Rattus norvegicus ENSRNOG00000067894 Ig-like domain-containing protein

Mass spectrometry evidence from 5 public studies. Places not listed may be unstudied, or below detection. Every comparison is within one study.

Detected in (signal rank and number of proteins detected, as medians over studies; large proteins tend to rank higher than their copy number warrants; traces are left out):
• blood plasma  rank 110 of 670 (2 studies, 90 to 130)
• cochlea  rank 1300 of 2000 (1 study)

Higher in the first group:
• lung tissue of rats; 3 h after oleic acid vs before treatment: 6.3× (n=3)
• lung tissue of rats; 6 h after oleic acid vs before treatment: 7.2× (n=3)
• lung tissue of rats; 24 h after oleic acid vs before treatment: 3.7× (n=3)
• spinal cord of adult Sprague-Dawley rats; cryoapplication spinal cord injury site vs intact (15 h): 6.2× (n=2)